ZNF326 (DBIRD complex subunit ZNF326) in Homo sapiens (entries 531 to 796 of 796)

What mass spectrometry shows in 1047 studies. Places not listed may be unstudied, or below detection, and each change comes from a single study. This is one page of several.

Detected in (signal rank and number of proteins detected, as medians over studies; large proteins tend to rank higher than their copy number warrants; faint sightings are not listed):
  KGN cells	#2300 of 4100 (3 studies, 1900 to 2700)
  KM12C cells	#2900 of 6800 (1 study)
  adipose-derived stem cells	#2000 of 3100 (1 study)
  cervical squamous cell carcinoma cells	#2800 of 6300 (1 study)
  hepatocytes	#2500 of 4800 (4 studies, 1900 to 3000)
  THP-1 macrophages	#2700 of 5500 (6 studies, 2400 to 3600)
  trophectoderm stem cells	#2000 of 3000 (1 study)
  pericytes (Homo sapiens with Severe acute respiratory syndrome coronavirus 2)	#2900 of 6500 (1 study)
  peripheral blood mononuclear cells	#2800 of 6100 (4 studies, 1900 to 4300)
  HCT-15 cells	#2800 of 5900 (2 studies, 2600 to 2900)
  bone marrow plasma cells	#2400 of 4400 (2 studies, 1900 to 2900)
  OCI-AML2 cells	#2600 of 5200 (2 studies, 2500 to 2800)
  CD4+ CAR-T cells	#2600 of 5100 (1 study)
  H1975 cells	#2000 of 3000 (1 study)
  nasal epithelium ALI culture (Homo sapiens with Severe acute respiratory syndrome coronavirus 2)	#2400 of 4300 (1 study)
  patient-derived glioblastoma cells	#2400 of 4100 (1 study)
  nasal epithelium ALI culture	#2400 of 4300 (1 study)
  KM12SM cells	#3000 of 6700 (1 study)
  microglia	#3200 of 7200 (1 study)
  valve interstitial cells	#3300 of 7600 (1 study)
  monocyte-derived macrophages	#2800 of 5700 (4 studies, 2400 to 3200)
  liver	#3000 of 6600 (4 studies, 2800 to 4000)
  heart left ventricle	#2800 of 5500 (1 study)
  patient-derived tumoroids	#3100 of 6600 (1 study)
  meibomian gland carcinoma cells	#2300 of 3800 (1 study)
  OVSAHO cells	#2700 of 5000 (1 study)
  Caki-2 cells	#2200 of 3300 (1 study)
  testis	#2900 of 5700 (1 study)
  HFFF-TERT fibroblasts (Homo sapiens with human cytomegalovirus)	#3000 of 5800 (1 study)
  IMR-90 cells	#3400 of 7500 (1 study)
  SK-MEL-147 cells	#3500 of 8000 (1 study)
  skeletal muscle myotubes	#2300 of 3400 (2 studies, 2100 to 2400)
  tumor	#3100 of 6200 (1 study)
  bone marrow mesenchymal stromal cells	#2700 of 4800 (2 studies, 2600 to 2800)
  synovial fibroblasts	#3000 of 6000 (1 study)
  cancer cell lines	#3300 of 6900 (2 studies, 2400 to 4100)
  cultured breast cell line	#3300 of 6900 (1 study)
  gingival fibroblasts (Homo sapiens with Human alphaherpesvirus 1)	#2800 of 5200 (1 study)
  transplanted colon organoids	#2700 of 4700 (1 study)
  lung microvascular endothelial cells	#2700 of 4600 (1 study)
  LM2 cells	#3400 of 7400 (1 study)
  placenta barrier model	#3300 of 7000 (1 study)
  rectal cancer	#2500 of 4000 (1 study)
  lung	#3800 of 8800 (3 studies, 2300 to 3800)
  kidney tubulointerstitium	#3300 of 6800 (1 study)
  adrenal gland	#3400 of 6900 (2 studies, 3100 to 3700)
  intestinal organoid monolayers (Homo sapiens with microbial community)	#3300 of 6300 (1 study)
  MRC-5 cells (Homo sapiens with Simian adenovirus Y25 with Severe acute respiratory syndrome coronavirus 2)	#3200 of 5900 (1 study)
  T47D cells	#3100 of 5600 (5 studies, 2100 to 3800)
  cardiac fibroblasts	#2600 of 3900 (1 study)
  monocyte-derived mature dendritic cells (Homo sapiens with Human alphaherpesvirus 1)	#2600 of 3900 (1 study)
  CaOV3 cells	#3000 of 5000 (1 study)
  monocyte-derived mature dendritic cells	#2600 of 3800 (1 study)
  colorectal tumor	#3800 of 8000 (2 studies)
  aortic smooth muscle cells	#3100 of 5300 (1 study)
  colon	#3000 of 4800 (3 studies, 2900 to 3500)
  entorhinal cortex	#3000 of 4800 (1 study)
  SiHa cells (Homo sapiens with Human papillomavirus type 16)	#2700 of 3900 (1 study)
  hippocampus	#3200 of 5300 (1 study)
  memory T cells	#3300 of 5500 (1 study)
  lymphoma cell lines	#4200 of 9100 (1 study)
  THP-1 macrophages (Homo sapiens with Vaccinia virus)	#3800 of 7200 (1 study)
  MCF7 and T47D cells	#3900 of 7400 (1 study)
  induced hepatocytes	#3400 of 5900 (1 study)
  white matter	#3700 of 6900 (1 study)
  prostate cancer organoids	#3800 of 7100 (1 study)
  colon goblet cells	#3700 of 6800 (1 study)
  jejunal mucosa	#3700 of 6400 (1 study)
  melanoma	#3900 of 7300 (3 studies, 2600 to 4800)
  skin	#3200 of 4700 (1 study)
  iPSC-derived endothelial cells	#3900 of 6700 (1 study)
  brain	#3800 of 6300 (1 study)
  thoracic aorta	#4000 of 6800 (1 study)
  liver metastasis	#4100 of 7000 (1 study)
  anterior lens capsule	#3700 of 5500 (1 study)
  skin organoid epidermis	#4200 of 7100 (1 study)
  intestinal epithelial cell monolayers	#3700 of 5500 (1 study)
  CA1 region of hippocampus	#3700 of 5300 (1 study)
  left ventricle	#4500 of 6700 (2 studies, 4100 to 4800)
  head and neck squamous cell carcinoma tumor	#5300 of 9200 (1 study)
  prefrontal cortex	#5200 of 8500 (1 study)
  synovial membrane	#4800 of 7000 (1 study)

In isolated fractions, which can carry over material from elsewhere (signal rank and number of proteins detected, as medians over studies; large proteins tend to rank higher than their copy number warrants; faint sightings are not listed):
  HEK293 cells, polysome fractions 11-20	#140 of 2300 (1 study)
  HEK293F cells, nucleus	#220 of 5100 (1 study)
  U2OS cells, chromatin	#190 of 3600 (2 studies, 170 to 210)
  HAP1 cells, nucleus	#170 of 2400 (1 study)
  HEK293 cells, chromatin	#240 of 4500 (1 study)
  H1299 cells, nuclear inclusions	#230 of 3300 (1 study)
  HEK293 cells, polysome fractions 9-10	#230 of 2900 (1 study)
  Huh7 cells, nucleus	#290 of 4200 (1 study)
  KBM-7 cells, chromatin	#260 of 3200 (1 study)
  NCI-H358 tumoroids, extracellular matrix extract	#270 of 2500 (1 study)
  naive pluripotent stem cells, chromatin	#410 of 5600 (1 study)
  RPE1 cells, chromatin	#390 of 4600 (1 study)
  foreskin fibroblasts, nucleus	#420 of 4500 (1 study)
  HEK293T cells, microsomes	#560 of 6400 (1 study)
  HEK293 cells, Sarkosyl-soluble fraction	#420 of 3300 (1 study)
  Jurkat cells, nucleus	#320 of 1900 (1 study)
  NCI-H358 cells in decellularized lung scaffold, extracellular matrix extract (Homo sapiens with Rattus norvegicus)	#420 of 3000 (1 study)
  cerebral cortex, sarkosyl-insoluble fraction	#340 of 1800 (1 study)
  HEK293 cells, exported nanoparticle-condensate complexes	#410 of 2500 (1 study)
  Huh7 cells, polysomes	#290 of 1100 (1 study)
  U2OS cells, nucleus	#430 of 2300 (2 studies, 390 to 470)
  kidney organoids, extracellular matrix	#530 of 3500 (1 study)
  coronary artery endothelial cells, nucleus	#310 of 1200 (1 study)
  MDS-L cells, nucleus	#450 of 2400 (1 study)
  KU812 cells, RNA-binding proteome	#350 of 1400 (1 study)
  ARH-77 cells, cell surface	#500 of 2500 (1 study)
  RS4;11 cells, cell surface	#520 of 2600 (1 study)
  BEL-1 cells, cell surface	#510 of 2300 (1 study)
  U2OS cells, microtubule-enriched residue	#620 of 2800 (1 study)
  rhabdomyosarcoma cells, membranes	#770 of 4500 (1 study)
  fibroblasts, nucleus	#960 of 6600 (1 study)
  HEK293 cells, nucleoplasm	#720 of 3700 (2 studies, 300 to 1100)
  fibroblasts, nucleus (Homo sapiens with Murine respirovirus)	#960 of 6600 (1 study)
  engineered vascular tissue, ECM-enriched extract (guanidine)	#1100 of 7800 (1 study)
  SEM cells, cell surface	#620 of 2400 (1 study)
  MDA-MB-231 cells, nucleus	#980 of 4600 (1 study)
  SU-DHL-5 cells, chromatin	#870 of 3400 (1 study)
  HCT116 cells, nucleus	#940 of 3700 (2 studies, 500 to 1400)
  LS1034 cells, culture medium	#1300 of 5700 (1 study)
  HEK293T cells, extracellular vesicles	#1100 of 4200 (1 study)
  glioblastoma cells, mitochondria-associated membranes	#1500 of 7500 (1 study)
  HEK293 cells, mitochondria	#1600 of 7000 (2 studies, 1100 to 2100)

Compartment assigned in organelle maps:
  nucleus	U2OS cells, NCI-H1568 cells, NCI-H1975 cells, NCI-H2009 cells, NCI-H727 cells, HEK293 cells, SGBS preadipocytes, iNeurons, CFBE41o- cells
  nucleus, including nucleolus	HCC827 cells, MCF7 cells, NCI-H322 cells, U251 cells

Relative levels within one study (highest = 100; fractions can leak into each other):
  bone cancer cell lines 100, endometrium cancer cell lines 84, soft tissue cancer cell lines 80, upper aerodigestive tract cancer cell lines 77, down to kidney cancer cell lines 35
  HCC1599 cells 100, HCC2157 cells 94, BT-549 cells 75, HCC1937 cells 74, down to MDA-MB-231 cells 52
  embryoid bodies 100, induced pluripotent stem cells 74, foreskin fibroblasts 48
  RS4;11 cells cell surface 100, BEL-1 cells cell surface 92, SEM cells cell surface 85, KOPN-8 cells cell surface 65, down to EBV B lymphoblastoid cells cell surface 41
  UT-7 cells 100, RS4;11 cells 89, HEL92.1.7 cells 87, PLB-985 cells 80, down to OCI-AML2 cells 30
  KYSE-270 cells 100, SU.86.86 cells 65, COR-L24 cells 26, TT cells 23
  induced pluripotent stem cells 100, iPSC-derived endothelial cells 13, HUVEC 11
  HEK293T cells 100, U2OS cells 87, HCT116 cells 58, RPE1 cells 51
  Huh7 cells 100, HuH-1 cells 76, HLE cells 72, HLF cells 69, down to SNU-182 cells 39
  A431 cells 100, BLM cells 66, K562 cells 61, LPS141 cells 59, down to MCF7 cells 22
  HPAC cells 100, Panc 10.05 cells 93, SW1990 cells 76, MIA PaCa-2 cells 58, down to PANC-1 cells 31
  Huh7 cells 100, HuH-1 cells 76, HLE cells 71, PH5CH-LTm cells 70, down to SNU-182 cells 39
  GIN8 cells 100, astrocytes 56, GIN28 cells 49, GIN31 cells 46
  IGROV1 cells 100, KURAMOCHI cells 78, SK-OV-3 cells 65, A2780 cells 63, down to CaOV3 cells 39
  fractions of neural stem cells: nucleus 100, cytosol 37, whole 31
  fractions of HEK293T cells: microsomes 100, whole 39, REEP5-positive ER membrane vesicles 28
  fractions of HEK293T cells: microsomes 100, whole 38, SEC61b-positive ER membrane vesicles 31

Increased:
  human 22Rv1 prostate cancer cells vs human RWPE-1 benign prostate epithelial cells | 22Rv1 prostate cancer cells vs benign RWPE-1 cells, both in MEM | 2.8× (n=3)
  primary human brain astrocytes cultured from healthy cortical tissue | SARS-CoV-2 infection vs mock | 1.3× (n=3)
  primary human brain astrocytes cultured from healthy cortical tissue | HIV-1 and SARS-CoV-2 co-infection vs mock | 1.7× (n=3)
  human BT-549 breast cancer cells vs human MCF-10A breast epithelial cells | BT-549 triple-negative breast cancer cells vs non-tumorigenic MCF-10A cells | 3.8× (n=9)
  brain microvessels isolated from post-mortem human cortex | development group (neonates and infants) vs children and adults | 3.2× (n=10)
  formalin-fixed paraffin-embedded tissue from colorectal cancer patients | primary colorectal cancer tumour vs normal colon tissue | 1.7× (n=16)
  human cultured cells | cysteine vs untreated | 1.7× (n=3)
  embryoid bodies differentiated from human hi12 iPSCs vs human hi12 induced pluripotent stem cells | embryoid bodies vs iPSCs | 1.3× (n=3)
  human HMC3 microglial cells | narciclasine (24 h) vs DMSO | 1.7× (n=3)
  human HMC3 microglial cells | Torin2 (24 h) vs DMSO | 1.6× (n=3)
  human iPSC-derived NGN2-induced glial-free excitatory neurons (igNeurons) differentiated from iPSCs | 9 days of differentiation vs undifferentiated iPSCs | 2.3× (n=3)
  human induced pluripotent stem cells 201B7 vs human dermal fibroblasts HDF1388 in culture | iPSC 201B7 vs parental dermal fibroblasts | 2.6× (n=3)
  laser-microdissected inner epidermis (excluding stratum corneum) of human skin biopsies | lesional vs non-lesional skin of psoriasis patients | 1.6× (n=8)
  small extracellular vesicles from the supernatant of human iPSC-derived astrocytes | JC polyomavirus infection (day 21) vs mock infection | quantified only in JCPyV D21 (n=4)
  small extracellular vesicles from the supernatant of human iPSC-derived astrocytes | JC polyomavirus infection (day 28) vs mock infection | quantified only in JCPyV D28 (n=4)
  human NGN3-inducible iPSC-derived neurons (NGN3m line) differentiated in culture | day 1 vs day 0 of doxycycline-induced NGN3 differentiation | 1.5× (n=3)
  human NGN3-inducible iPSC-derived neurons (NGN3m line) differentiated in culture | day 5 vs day 0 of doxycycline-induced NGN3 differentiation | 1.9× (n=3)
  human Ff-I01 iPSCs differentiated into hepatocyte-like cells in 2D culture | day 7 of differentiation vs day 0 iPSCs | 1.8× (n=3)
  human Ff-I01 iPSCs differentiated into hepatocyte-like cells in 2D culture | day 9 of differentiation vs day 0 iPSCs | 1.6× (n=3)
  human Ff-I01 iPSCs differentiated into hepatocyte-like cells in 2D culture | day 11 of differentiation vs day 0 iPSCs | 1.4× (n=3)
  human K029A melanoma cells | chronic BRAF-inhibitor resistant vs parental, both DMSO-treated | 1.4× (n=3)
  human LNCaP prostate cancer cells vs human RWPE-1 benign prostate epithelial cells | LNCaP prostate cancer cells vs benign RWPE-1 cells, both in MEM | 1.9× (n=3)
  early-stage non-small cell lung cancer tumours | large cell neuroendocrine carcinoma vs adenocarcinoma | 1.7× (n=10)
  soluble nuclear fraction of human MB135 myoblasts with inducible PABPN1 Ala16 | doxycycline-induced expanded PABPN1 (Ala16) vs vehicle | 1.5× (n=3)
  human MCF-7 breast cancer cells FACS-sorted from 3D spheroids | co-culture with neural progenitor cells vs spheroids alone | 1.4× (n=4)
  human MDA-MB-231 breast cancer cells | BMH-21 (18 h) vs untreated | 1.6× (n=5)
  human MDA-MB-231 breast cancer cells vs human MCF-10A breast epithelial cells | MDA-MB-231 triple-negative breast cancer cells vs non-tumorigenic MCF-10A cells | 1.7× (n=9)
  CD14+ monocytes purified from human peripheral blood and cultured 4 h in RPMI with 5% FCS | LPS (100 ng/ml, 4 h) vs unstimulated | 1.6× (n=5)
  human PaTu-8902 pancreatic cancer cells | 5 uM brequinar (24 h) vs DMSO | 1.4× (n=3)
  human PaTu-8902 pancreatic cancer cells | 500 nM brequinar (7 days) vs DMSO | 1.4× (n=3)
  human PaTu-8902 pancreatic cancer cells | 5 uM brequinar (7 days) vs DMSO | 1.4× (n=3)
  human PC3 prostate cancer cells vs human RWPE-1 benign prostate epithelial cells | PC3 prostate cancer cells vs benign RWPE-1 cells, both in MEM | 1.7× (n=3)
  laser-microdissected cells from formalin-fixed prostate tissue of a patient with signet ring cell carcinoma | signet ring carcinoma cells vs non-cancerous epithelial cells | 1.7× (n=3)
  human SW620 colorectal cancer cells | oxaliplatin vs untreated, both with scramble siRNA | 5× (n=3)
  human SW620 colorectal cancer cells | oxaliplatin vs untreated, both with OGT knockdown | 4.1× (n=3)
  tissue-engineered human veins | reconditioning with whole blood vs decellularized | 1.4× (n=15)

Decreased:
  human 22Rv1 prostate cancer cells | PeS-9 (4 µM, 48 h) vs DMSO vehicle | 1.6× (n=3)
  human A375 melanoma cells | A922500 (DGAT1 inhibitor, 72 h) vs untreated | 1.6× (n=3)
  human A673 Ewing sarcoma cells with doxycycline-inducible EWSR1-FLI1 shRNA | doxycycline-induced EWSR1-FLI1 knockdown vs untreated | 1.5× (n=3)
  surgically resected breast tissue from patients with triple-negative breast cancer | triple-negative breast tumor vs matched adjacent non-tumor tissue | 2× (n=9)
  adipocytes differentiated in culture from stromal vascular fraction cells of human subcutaneous adipose tissue | rosiglitazone vs solvent control | 1.6× (n=7)
  esophageal biopsies from humans | Barrett's esophagus vs normal esophagus | 1.6× (n=5)
  human EW-7 Ewing sarcoma cells with doxycycline-inducible EWSR1-FLI1 shRNA | doxycycline-induced EWSR1-FLI1 knockdown vs untreated | 1.6× (n=3)
  urea-soluble insoluble fraction of human HEK293 cells transfected with huntingtin exon 1 constructs | Httex1 72Q vs Httex1 16Q | 1.9× (n=3)
  human HEK293 cells | ATP5F1B knockout vs wild type | 1.6× (n=3)
  human induced pluripotent stem cells undergoing hepatogenic differentiation | day 12 of hepatogenic differentiation vs day 0 undifferentiated | 2× (n=4)
  human induced pluripotent stem cells undergoing hepatogenic differentiation | day 12 of HC3X differentiation vs day 0 undifferentiated | 3× (n=4)
  human induced pluripotent stem cells undergoing hepatogenic differentiation | day 20 of HC3X differentiation vs day 0 undifferentiated | 2.5× (n=4)
  human HT29 colorectal cancer cells | PHD2 and GSTP1 double knockout vs control | 1.6× (n=3)
  human hTERT RPE-1 retinal pigment epithelial cells | ionizing radiation-induced senescence vs proliferating cells | 1.8× (n=4)
  NP-40-soluble fraction of human IMR90 lung fibroblasts | replicative senescent vs proliferative | 1.6× (n=4)
  human hiPSC-derived Ngn2-induced neurons vs human hiPSCs | Ngn2-induced neurons (18 days) vs hiPSCs | 1.6× (n=2)
  human iPSC-derived NGN2-induced glial-free excitatory neurons (igNeurons) differentiated from iPSCs | day 40 neurons vs undifferentiated iPSCs | quantified only in iPSC day 0 (n=3)
  human H9 embryonic stem cell-derived induced neurons at day 12 of differentiation | FAM134C-GFP rescue vs double knockout without rescue | 1.5× (n=3)
  human H9 embryonic stem cell-derived induced neurons at day 20 of differentiation | ATG12 knockout vs wild type | 1.3× (n=4)
  human iPSC-derived cardiomyocytes | day 60 vs day 5 of maturation, cTnC D65A mutant | 8× (n=3)
  human iPSC-derived endothelial cells vs human induced pluripotent stem cells | iPSC-derived endothelial cells (day 21) vs undifferentiated iPSCs | 5.1× (n=3)
  human induced pluripotent stem cells differentiated into keratinocytes in culture | day 17 of differentiation vs day 0 | 2.1× (n=5)
  human jejunal enteroids derived from adult stem cells | apical-out suspension culture vs Matrigel culture, both in differentiation medium for 6 days | 1.8× (n=4)
  NP-40-soluble proteins of human K562 cells | heat shock (0 h recovery) vs mock shock | 1.6× (n=3)
  NP-40-soluble proteins of human K562 cells | heat shock (1 h recovery) vs mock shock | 1.4× (n=3)
  NP-40-soluble proteins of human K562 cells | heat shock (2 h recovery) vs mock shock | 1.4× (n=3)
  NP-40-soluble proteins of human K562 cells | heat shock (3 h recovery) vs mock shock | 1.5× (n=3)
  lysosomes isolated by Lyso-IP from human K562 CRISPRi cells (total lysosomal extract) | MYLIP knockdown vs non-targeting control | 1.4× (n=3)
  lysosomes isolated by Lyso-IP from human K562 CRISPRi cells (total lysosomal extract) | ATP6V1E1 knockdown vs non-targeting control | 3.1× (n=3)
  immortalized human KM155C25 skeletal muscle satellite cells | differentiation day 4 (96 h) vs proliferating myoblasts (day -1) | 1.4× (n=3)
  RNA-crosslinked protein interphase (OOPS) from human KU812 cells | RUNX1 depletion vs control | 1.6× (n=3)
  human MDA-MB-231 breast cancer cells | palbociclib (7 days) vs DMSO, in serum-containing medium | 1.8× (n=2)
  human MDA-MB-231 breast cancer cells | palbociclib (7 days) vs DMSO, serum-free medium for the last 24 h | 1.6× (n=3)
  human MDA-MB-231 triple-negative breast cancer cells | radioresistant vs parental (radiosensitive) | 2.9× (n=3)
  primary human myotubes differentiated in culture from skeletal muscle myoblasts in serum-free medium | IGF1 supplementation vs none, day 5 of differentiation | 1.7× (n=4)
  primary human myotubes differentiated in culture from skeletal muscle myoblasts in serum-free medium | IGF1 supplementation vs none, day 8 of differentiation | 1.9× (n=4)
  primary human myotubes differentiated in culture from skeletal muscle myoblasts in serum-free medium | IGF1 supplementation vs none, day 9 of differentiation | 1.8× (n=4)
  primary human myotubes differentiated in culture from skeletal muscle myoblasts in serum-free medium | day 10 vs day 1 of differentiation, with IGF1 | 2.3× (n=4)
  iPSC-derived neural stem cells from human donors | 3D neurosphere culture vs 2D monolayer culture | 1.4× (n=5)
  pancreatic cells differentiated in vitro from human embryonic stem cell line HUES8 | day 59 duct-like organoids vs day 13 pancreatic progenitors | 1.5× (n=3)
  DNA-cross-linked proteins purified (PxP) from human RPE1 cells | 6 h recovery vs no recovery after 1.75 mM formaldehyde, wild type | quantified only in WT 0 h (n=3)
  human SH-SY5Y neuroblastoma cells | retinoic acid then retinoic acid plus TPA in 3% FBS for 6 days vs undifferentiated | 1.8× (n=3)
  intact dorsal forebrain-enriched telencephalic organoids grown from human H9 embryonic stem cells | day 60 vs day 40 | 1.3× (n=3)
  culture supernatant of human U937 cells | IDN-6556 added to TNF plus Smac mimetic (7 h) | 3.2× (n=4)

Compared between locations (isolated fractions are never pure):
  Homo sapiens | embryonal carcinoma cells vs foreskin fibroblasts | 2.5× higher (n=3)
  Homo sapiens CD4+ T cells | nucleus vs cytosol, resting cells | 12× higher (n=3)
  cortical brain tissue of healthy adult humans | isolated cerebral vessels vs bulk cortical tissue | 7.1× higher (n=4)
  Homo sapiens cultured cells | nucleus vs cytoplasm in mock-infected cells | 210× higher (n=4)
  Homo sapiens | embryonic stem cells vs foreskin fibroblasts | 2.8× higher (n=3)
  Homo sapiens | fibroblasts vs iPSCs | 1.5× lower (n=3)
  Homo sapiens foreskin fibroblasts | nuclear vs cytoplasmic fraction, mock-infected | 83× higher (n=3)
  Homo sapiens HEK293F cells | nuclear fraction vs cytoplasmic fraction | 130× higher (n=4)
  human HEK293T cells expressing cleavable epitope-tagged REEP5 | microsomes vs cell lysate | 2.5× higher (n=3)
  human HEK293T cells expressing cleavable epitope-tagged SEC61b | microsomes vs cell lysate | 2.6× higher (n=3)
  Homo sapiens | HLE cells vs PH5CH hepatocytes | 1.5× higher (n=3)
  Homo sapiens | HUVECs vs iPSCs | 6.5× lower (n=3)
  Homo sapiens iPSC-derived cortical neurons | neurites vs somata, wild-type ZNF804A | 3× lower (n=5)
  Homo sapiens | KURAMOCHI vs OVSAHO cells | 1.7× higher (n=6)
  Homo sapiens | KURAMOCHI vs CAOV3 cells | 2× higher (n=6)
  Homo sapiens | MCF-7 vs HEK293 cells | 3.8× lower (n=3)
  human neural stem cells | nucleus vs whole cell input | 3.2× higher (n=4)
  human neural stem cells | nucleus vs cytosol | 2.7× higher (n=4)
  Homo sapiens | hSYN1::dTomato+ neurons vs SOX2::EGFP+ progenitors at day 40 | 1.5× higher (n=3)
  Homo sapiens cell surface | RS4;11 B-ALL cells vs EBV B lymphoblastoid cells | 2.4× higher (n=3)

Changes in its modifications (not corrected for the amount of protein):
  S118 phosphorylation (Q5BKZ1): human cardiac myocytes (HCM) in culture | 10% serum (10 min) vs untreated | 20× higher (n=4)
  S118 phosphorylation (Q5BKZ1): human HaCaT cells | 10% serum (10 min) vs untreated | 23× higher (n=4)
  S121 phosphorylation (Q5BKZ1): human PANC-1 pancreatic carcinoma cells | vvDD-IL2 vaccinia virus infection vs mock | 1.8× higher (n=4)
  S131 phosphorylation (Q5BKZ1): human PANC-1 pancreatic carcinoma cells | vvDD-IL2 vaccinia virus infection vs mock | 2× higher (n=4)
  S161 phosphorylation (Q5BKZ1): human HCT116 cells | Salmonella infection (30 min) vs uninfected | 2.3× lower (n=3)
  S161 phosphorylation (Q5BKZ1): human HCT116 cells | Salmonella infection for 2 h vs 30 min | 1.8× higher (n=3)
  S212 phosphorylation (Q5BKZ1): human SU-DHL-4 cells | additional 10% serum (10 min) vs untreated | 24× lower (n=4)
  S270 phosphorylation (Q5BKZ1): human HMEC-1 microvascular endothelial cells | calcium ionophore-derived EVs (30 min) vs PBS | 1.8× higher (n=3)
  S270 phosphorylation (Q5BKZ1): human MCF-7 breast cancer cells | FGF4 (1 h) vs untreated | 2.7× higher (n=3)
  S270 phosphorylation (Q5BKZ1): human retinal pigment epithelial cells | okadaic acid vs untreated | 1.4× lower (n=3)
  S270 phosphorylation (Q5BKZ1): differentiated human SGBS adipocytes at day 12 vs human SGBS preadipocytes | differentiated adipocytes (solvent) vs preadipocytes | 30× lower (n=4)
  S427 phosphorylation (Q5BKZ1): human MM.1S multiple myeloma cells | 18 nM carfilzomib (24 h) vs DMSO | 7.6× higher (n=3)
  S478 phosphorylation (Q5BKZ1): human A549-ACE2 cells | SARS-CoV-2 infection (24 h) vs mock | 2.6× higher (n=3)
  S478 phosphorylation (Q5BKZ1): human MIA PaCa-2 pancreatic cancer cells | MRTX1257 (24 h) vs DMSO | 2× higher (n=4)
  S478 phosphorylation (Q5BKZ1): human pluripotent stem cells differentiating into cerebral organoids | 4 days vs 0 min of differentiation | 2× higher (n=4)
  S56 phosphorylation (Q5BKZ1): human cardiac myocytes (HCM) in culture | 10% serum (10 min) vs untreated | 13× higher (n=4)
  S56 phosphorylation (Q5BKZ1): human DLD-1 cells | 10% serum (10 min) vs untreated | 3.5× higher (n=4)
  S56 phosphorylation (Q5BKZ1): human HaCaT cells | 10% serum (10 min) vs untreated | 49× higher (n=4)
  S76 phosphorylation (Q5BKZ1): human RPE-1 retinal pigment epithelial cells | DYRK1A(WT)-SFB overexpression vs parental | 1.6× lower (n=4)
  S91 phosphorylation (Q5BKZ1): human HaCaT cells | 10% serum (10 min) vs untreated | 30× higher (n=4)
  Y7 phosphorylation (Q5BKZ1): human SW620 colorectal carcinoma cells | regorafenib, selumetinib, vemurafenib and GDC-0994 combination vs vehicle | 3.7× higher (n=2)
  Y89 phosphorylation (Q5BKZ1): human RPE-1 retinal pigment epithelial cells | DYRK1A(WT)-SFB overexpression vs parental | 1.4× lower (n=4)
  Y93 phosphorylation (Q5BKZ1): human SW620 colorectal carcinoma cells | regorafenib, selumetinib, vemurafenib and GDC-0994 combination vs vehicle | 1.8× higher (n=2)